== DHX32 – Putative pre-mRNA-splicing factor ATP-dependent RNA helicase DHX32 in Homo sapiens [Q7L7V1] ==

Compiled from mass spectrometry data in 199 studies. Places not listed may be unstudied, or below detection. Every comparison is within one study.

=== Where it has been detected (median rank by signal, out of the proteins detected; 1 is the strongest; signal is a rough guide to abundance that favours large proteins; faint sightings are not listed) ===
- placenta barrier model [no. 720 of 7000 (1 study)]
- low-grade serous ovarian cancer cells [no. 1700 of 3400 (1 study)]
- intestinal epithelial cell monolayers [no. 2200 of 5500 (1 study)]
- myocardium [no. 2500 of 6000 (1 study)]
- cultured cancer cells [no. 3100 of 8300 (1 study)]
- colorectal cancer organoids [no. 2800 of 6400 (1 study)]
- sperm [no. 2500 of 5000 (3 studies, 2300 to 3300)]
- NCI-H1568 cells [no. 3000 of 7200 (1 study)]
- monocyte-derived mature dendritic cells [no. 2200 of 3900 (1 study)]
- MelJuSo cells [no. 3000 of 6700 (1 study)]
- articular chondrocytes [no. 3100 of 7200 (1 study)]
- monocyte-derived mature dendritic cells (Homo sapiens with Human alphaherpesvirus 1) [no. 2300 of 3900 (1 study)]
- LM2 cells [no. 3200 of 7400 (1 study)]
- monocyte-derived mature dendritic cells (Homo sapiens with Human alphaherpesvirus 2) [no. 2400 of 3900 (1 study)]
- Panc-1 cells [no. 3100 of 6600 (5 studies, 2500 to 3700)]
- AML cells [no. 2900 of 5700 (1 study)]
- mature monocyte-derived dendritic cells (Homo sapiens with human herpesvirus 2) [no. 2400 of 3800 (1 study)]
- LS180 cells [no. 4000 of 11000 (1 study)]
- mature monocyte-derived dendritic cells (Homo sapiens with human herpesvirus 1) [no. 2400 of 3800 (1 study)]
- organotypic epidermis [no. 3300 of 6700 (1 study)]
- exocrine pancreas parenchyma [no. 3100 of 5900 (1 study)]
- umbilical vein endothelial cells [no. 3300 of 6500 (1 study)]
- GP2d cells [no. 3400 of 6700 (1 study)]
- pancreatic islets [no. 2800 of 4700 (1 study)]
- HepG2 cells [no. 3400 of 6700 (3 studies, 3200 to 3600)]
- enteroids [no. 3300 of 6300 (1 study)]
- diffuse intrinsic pontine glioma cells [no. 2700 of 4100 (1 study)]
- mature monocyte-derived dendritic cells [no. 2600 of 3800 (1 study)]
- colon cancer cells [no. 3300 of 6100 (1 study)]
- TT cells [no. 3800 of 8100 (1 study)]
- HPAF-II cells [no. 3000 of 4900 (1 study)]
- heart left ventricle [no. 3500 of 6800 (2 studies, 3000 to 4000)]
- A375 cells [no. 3800 of 7600 (2 studies, 3300 to 4300)]
- testis [no. 3300 of 5700 (1 study)]
- HCCLM3 cells [no. 3300 of 5800 (1 study)]
- cervical squamous cell carcinoma cells [no. 3500 of 6300 (1 study)]
- Panc 10.05 cells [no. 3300 of 5500 (1 study)]
- fibroblasts (Homo sapiens with Human betaherpesvirus 5) [no. 3700 of 6900 (1 study)]
- bone marrow mesenchymal stromal cells [no. 3400 of 5800 (1 study)]
- 22Rv1 cells [no. 3800 of 7300 (1 study)]
- LS1034 cells [no. 3900 of 7900 (1 study)]
- SNU-C5 cells (Homo sapiens with Escherichia coli) [no. 4300 of 9100 (1 study)]
- colon [no. 2900 of 4300 (1 study)]
- pancreas [no. 3600 of 6200 (3 studies, 2000 to 3800)]
- SNU-C5 cells [no. 4100 of 8000 (1 study)]
- HCT116 cells [no. 3800 of 6700 (13 studies, middle half 3000 to 3900)]
- SK-MEL-28 cells [no. 4900 of 11000 (1 study)]
- A549 cells (Homo sapiens with Influenza A virus) [no. 4000 of 7100 (4 studies, 3100 to 5900)]
- left atrium [no. 3500 of 5300 (1 study)]
- intestinal organoid monolayers (Homo sapiens with microbial community) [no. 3800 of 6300 (1 study)]
- colon goblet cells [no. 3900 of 6800 (1 study)]
- A549 cells (Homo sapiens with Human adenovirus C serotype 5) [no. 3600 of 5600 (1 study)]
- MRC-5 cells [no. 3700 of 5900 (1 study)]
- Calu-3 cells (Homo sapiens with Severe acute respiratory syndrome coronavirus 2) [no. 4200 of 7400 (1 study)]
- ARPE-19 cells [no. 4400 of 8300 (1 study)]
- pancreatic cancer cells [no. 4100 of 7000 (2 studies, 3300 to 4900)]
- prostate cancer organoids [no. 4200 of 7100 (1 study)]
- SUM159PT cells [no. 4200 of 7200 (1 study)]
- MIA PaCa-2 cells [no. 4400 of 7800 (2 studies, 3300 to 5500)]
- hTERT RPE-1 cells [no. 4400 of 7800 (2 studies, 3600 to 5200)]
- fibroblasts (Homo sapiens with Murine respirovirus) [no. 4300 of 7300 (1 study)]
- HPAC cells [no. 3900 of 6100 (1 study)]
- MDA-MB-231 cells [no. 4800 of 9300 (5 studies, 3100 to 5500)]
- LNCaP cells [no. 4300 of 7400 (2 studies, 3700 to 5000)]
- skin organoid epidermis [no. 4200 of 7100 (1 study)]
- HEK293 cells [no. 4800 of 8800 (4 studies, 1800 to 5200)]
- fibroblasts [no. 4300 of 7000 (2 studies, 4200 to 4400)]
- exocrine pancreas [no. 4200 of 6700 (1 study)]
- KBM-7 cells [no. 4400 of 7500 (1 study)]
- EGI-1 cells [no. 3900 of 5800 (1 study)]
- SCaBER cells [no. 3800 of 5400 (1 study)]
- A549 cells [no. 4300 of 7100 (16 studies, middle half 3400 to 4600)]
- synovial fibroblasts [no. 4000 of 6000 (1 study)]
- MRC-5 cells (Homo sapiens with Simian adenovirus Y25 with Severe acute respiratory syndrome coronavirus 2) [no. 4000 of 5900 (1 study)]
- left ventricle [no. 3900 of 5600 (4 studies, 2400 to 4300)]
- patient-derived tumoroids [no. 4200 of 6600 (1 study)]
- HFFF-TERT fibroblasts (Homo sapiens with Human betaherpesvirus 5) [no. 4300 of 7000 (2 studies, 4300 to 4400)]
- HaCaT cells [no. 4800 of 8400 (3 studies, 3900 to 6000)]
- fibroblasts (Homo sapiens with human cytomegalovirus) [no. 4200 of 6600 (1 study)]
- renal proximal tubular epithelial cells (Homo sapiens with BK polyomavirus) [no. 4200 of 6400 (1 study)]
- SH-SY5Y cells [no. 5100 of 9400 (2 studies, 4900 to 5300)]
- LS174T cells [no. 4100 of 6000 (1 study)]
- A549 cells (Homo sapiens with Simian adenovirus Y25 with Severe acute respiratory syndrome coronavirus 2) [no. 4200 of 6400 (1 study)]
- K029A cells [no. 4300 of 6600 (1 study)]
- A673 cells [no. 4200 of 6300 (1 study)]
- H441 cells [no. 4700 of 7700 (2 studies, 4600 to 4700)]
- embryoid bodies [no. 5000 of 9000 (1 study)]
- MEL202 R625G-DEG cells [no. 4700 of 7900 (1 study)]
- renal proximal tubular epithelial cells [no. 4300 of 6400 (1 study)]
- SW1463 cells [no. 4900 of 8600 (1 study)]
- MCF-7 cells [no. 4700 of 7600 (10 studies, middle half 4000 to 5100)]
- mesangial cells [no. 4500 of 6800 (1 study)]
- kidney tubular epithelial cells [no. 5200 of 9200 (1 study)]
- pancreatic tumor [no. 4900 of 8200 (2 studies, 4200 to 5600)]
- transplanted colon organoids [no. 4400 of 6700 (1 study)]
- HAP1 cells [no. 4800 of 7900 (4 studies, 4500 to 5500)]
- A549-ACE2 cells [no. 4300 of 6300 (1 study)]
- SU.86.86 cells [no. 4900 of 7900 (1 study)]
- HT-1080 cells [no. 5100 of 8500 (2 studies, 4000 to 6200)]
- colorectal tumor [no. 4900 of 8000 (2 studies, 4200 to 5700)]
- retinal pigment epithelium [no. 4700 of 7100 (1 study)]
- MDA-MB-468 cells [no. 5200 of 8800 (2 studies, 4200 to 6100)]
- embryonic stem cells [no. 5400 of 9300 (2 studies, 4900 to 5800)]
- mesenchymal stem cells [no. 4700 of 6900 (2 studies, 4300 to 5000)]
- lymphoma cell lines [no. 5400 of 9100 (1 study)]
- U2OS cells [no. 5000 of 7700 (2 studies, 4300 to 5600)]
- 1321N1 cells [no. 5900 of 11000 (1 study)]
- foreskin fibroblasts [no. 5400 of 9000 (1 study)]
- A549-hACE2 cells [no. 4700 of 6700 (1 study)]
- HFFF-TERT fibroblasts (Homo sapiens with human cytomegalovirus) [no. 4900 of 7300 (1 study)]
- 1BR3-hTERT cells [no. 5000 of 7400 (1 study)]
- NCI-H1975 cells [no. 5200 of 7900 (1 study)]
- U-87 MG cells [no. 5200 of 7900 (2 studies, 4800 to 5600)]
- SW480 cells [no. 5500 of 8500 (3 studies, 5400 to 5800)]
- induced pluripotent stem cells [no. 5300 of 7900 (1 study)]
- MCF10A cells [no. 5400 of 8400 (2 studies, 4500 to 6300)]
- HT-29 cells [no. 5700 of 9100 (3 studies, 3700 to 6000)]
- DLD-1 cells [no. 5700 of 8900 (3 studies, 3000 to 6600)]
- A431 cells [no. 5400 of 7900 (1 study)]
- PSN1 cells [no. 5700 of 8900 (1 study)]
- head and neck squamous cell carcinoma tumor [no. 6000 of 9200 (1 study)]
- Huh7 cells [no. 6200 of 9800 (3 studies, 4600 to 6300)]
- iPSC-derived dopaminergic neurons [no. 6000 of 8800 (1 study)]

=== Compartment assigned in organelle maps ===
- cytosol (UniProt gives nucleus and mitochondrion) [U2OS cells, NCI-H1975 cells, NCI-H2009 cells, SGBS adipocytes, SGBS preadipocytes]

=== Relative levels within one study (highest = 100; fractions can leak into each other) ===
- SK-BR-3 cells 100, MCF7 cells 87, LCC2 cells 83, HCC1937 cells 66, down to BT-549 cells 41
- HCC1599 cells 100, SUM185PE cells 76, MDA-MB-231 cells 73, HCC2157 cells 65, down to BT-549 cells 38
- embryoid bodies 100, foreskin fibroblasts 80, embryonic stem cells 55
- LC4-1 cells 100, P30-OHKUBO cells 76, NALM-16 cells 70, Kasumi-9 cells 69, down to 697 cells 6
- TT cells 100, SU.86.86 cells 45, COR-L24 cells 13, KYSE-270 cells 9
- HCT116 cells 100, RPE1 cells 66, U2OS cells 35, HEK293T cells 15
- PANC-1 cells 100, Panc 10.05 cells 63, HPAC cells 46, MIA PaCa-2 cells 20, down to SW1990 cells 5

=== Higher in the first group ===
- adrenal gland tissue from children; adrenocortical tumour vs normal adrenal tissue: 1.8x (n=32)
- 10-week cortical organoids differentiated from human induced pluripotent stem cells vs human induced pluripotent stem cells (UCLiOO017-A-1 line); cortical organoids (IDMA medium) vs undifferentiated iPSCs: quantified only in IDMA organoid (n=3)
- cultured human cells; FBL knockdown vs scrambled control, 96 h: 1.7x (n=3)
- embryoid bodies differentiated from human H9 embryonic stem cells vs human H9 embryonic stem cells; embryoid body differentiation vs undifferentiated stem cells: 1.5x (n=3)
- embryoid bodies differentiated from human HS980 embryonic stem cells vs human HS980 embryonic stem cells; embryoid body differentiation vs undifferentiated stem cells: 1.8x (n=3)
- human HEK293T cells; MLN4924 (2 µM, 24 h) vs DMSO: 1.7x (n=3)
- human HEK293T cells; NDUFB10 knockout vs wild type: 2x (n=3)
- human HFFF-TERT fibroblasts; MG132 (from 2 h after infection) vs no MG132, in vaccinia virus infection at 12 h: 1.4x (n=3)
- induced hepatocytes differentiated from human iPSCs in culture vs human induced pluripotent stem cells; induced hepatocytes vs iPSCs, both control: quantified only in iHep control (n=5)
- human hiPSC-derived Ngn2-induced neurons vs human hiPSCs; Ngn2-induced neurons (18 days) vs hiPSCs: 16x (n=2)
- human iPSC-derived cardiomyocytes; day 60 vs day 5 of maturation, cTnC D65A mutant: 4x (n=3)
- human induced pluripotent stem cells differentiated into keratinocytes in culture; day 17 of differentiation vs day 0: 3.6x (n=5)
- human KOLF2.1J iPSCs differentiated into neurons in culture; day 21 of neuronal differentiation vs undifferentiated iPSCs: 1.8x (n=5)
- human Ff-I01 iPSCs differentiated into hepatocyte-like cells in 2D culture; day 13 of differentiation vs day 0 iPSCs: 1.6x (n=3)
- human Ff-I01 iPSCs differentiated into hepatocyte-like cells in 2D culture; day 17 of differentiation vs day 0 iPSCs: 8x (n=2)
- human Ff-I01 iPSCs differentiated into hepatocyte-like cells in 2D culture; day 21 of differentiation vs day 0 iPSCs: 13x (n=3)
- conditioned medium of human LX-2 hepatic stellate cell line; TGF-β1 vs untreated: 2x (n=4)
- human OCI-Ly18 diffuse large B cell lymphoma cells; DOT1L inhibitor plus EZH2 inhibitor vs DMSO: 1.8x (n=4)
- human naive pluripotent stem cells differentiated in 2D culture toward trophectoderm; 2% DMSO vs N2B27 medium without DMSO: 2x

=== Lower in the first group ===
- human 22Rv1 prostate cancer cells vs human RWPE-1 benign prostate epithelial cells; 22Rv1 prostate cancer cells vs benign RWPE-1 cells, both in MEM: 1.5x (n=3)
- human A375 melanoma cells; CR-1-31-B (10 nM, 36 h) vs DMSO: quantified only in A375 DMSO (n=4)
- human A549 cells; PR8 wild-type influenza A virus infection vs mock: 1.5x (n=6)
- human A549 cells; NS1 G184R vs NS1 G184 virus (dsRNA-binding mutant, F103/M106 background): 1.6x (n=6)
- human neural stem cells differentiated in culture for 14 days vs human neural stem cells in culture; 14 days of differentiation (PBS) vs undifferentiated: 1.6x (n=3)
- human EW-1 Ewing sarcoma cells with doxycycline-inducible EWSR1-FLI1 shRNA; doxycycline-induced EWSR1-FLI1 knockdown vs untreated: 1.9x (n=3)
- human HEK293T cells; DMAC1 knockout vs wild type: 2x (n=3)
- human HEK293T cells; NDUFS2 knockout vs wild type: 1.6x (n=3)
- proliferative early-passage human IMR90 lung fibroblasts; DMAG-17 (3 days) vs untreated: 1.9x (n=3)
- human Ff-I01 iPSCs differentiated into hepatocyte-like cells in 2D culture; day 4 of differentiation vs day 0 iPSCs: 1.6x (n=2)
- human jejunal enteroids derived from adult stem cells; apical-out suspension culture vs Matrigel culture, both in differentiation medium for 6 days: 2.6x (n=4)
- human K029A melanoma cells; pitavastatin (24 h) vs DMSO, in BRAF-inhibitor resistant cells: 1.4x (n=3)
- early-stage non-small cell lung cancer tumours; large cell neuroendocrine carcinoma vs adenocarcinoma: 1.4x (n=10)
- human MCF7 breast cancer cells; long-term estrogen-deprived (LTED) vs parental, both serum-starved and unstimulated: 1.9x (n=3)
- human MCF7 breast cancer cells; tamoxifen-resistant (TAMR) vs parental, both serum-starved and unstimulated: 2x (n=3)
- human MCF7 breast cancer cells; long-term estrogen-deprived (LTED) cells in their own estrogen-free medium vs parental cells in normal medium: 1.9x (n=3)
- human MCF7 breast cancer cells; long-term estrogen deprivation vs parental regular medium: 1.5x (n=3)
- human MM.1S multiple myeloma cells; E14 (1 µM, 18 h) vs DMSO: 1.9x (n=4)
- human PANC-1 pancreatic cancer cells; RMC-7977 (168 h) vs DMSO: 1.6x (n=3)
- human PaTu-8902 pancreatic cancer cells; 500 nM brequinar (7 days) vs DMSO: 1.6x (n=3)
- human PC3 cells; compound T (48 h) vs DMSO: 2.1x (n=3)
- human ReNcell neural stem cells differentiated into neurons; day 3 vs day 0 of neuronal induction, 2D culture: 1.7x (n=2)
- human ReNcell neural stem cells differentiated into neurons; day 8 vs day 0 of neuronal induction, 2D culture: 1.5x (n=2)
- intact dorsal forebrain-enriched telencephalic organoids grown from human H9 embryonic stem cells; day 60 vs day 40: 1.4x (n=3)
- human U251 glioblastoma cells under continuous temozolomide treatment; temozolomide for 6 days vs untreated: 1.6x (n=5)
- tissue-engineered human veins; reconditioning with whole blood vs decellularized: 2.1x (n=15)

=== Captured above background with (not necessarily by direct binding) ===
- anti-HA pull-downs from human A375 melanoma cells; HA-EDEM2 pull-down vs empty vector pull-down: 10x (n=3)
- streptavidin pull-downs from human cells with doxycycline-induced NRAS Q61R expression after 14 days of senescence induction; 673A-MA probe pull-down vs DMSO no-probe control: 6x (n=4)

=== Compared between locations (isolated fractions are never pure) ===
- Homo sapiens; foreskin fibroblasts vs HS980 embryonic stem cells: 1.4x higher (n=3)
- Homo sapiens; fibroblast-like synoviocytes vs mesenchymal stromal cells: 1.5x lower (n=5)

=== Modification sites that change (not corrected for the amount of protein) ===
- S562 phosphorylation (Q7L7V1): human OVCAR5 ovarian cancer cells; cisplatin for 24 h vs untreated, V5 control cells: 2.2x lower (n=4)
- S562 phosphorylation (Q7L7V1): human OVCAR5 ovarian cancer cells; cisplatin for 24 h vs untreated, V5-CT45 cells: 2.3x lower (n=4)
- S562 phosphorylation (Q7L7V1): human PANC-1 pancreatic carcinoma cells; vvDD-IL2 vaccinia virus infection vs mock: 1.6x lower (n=4)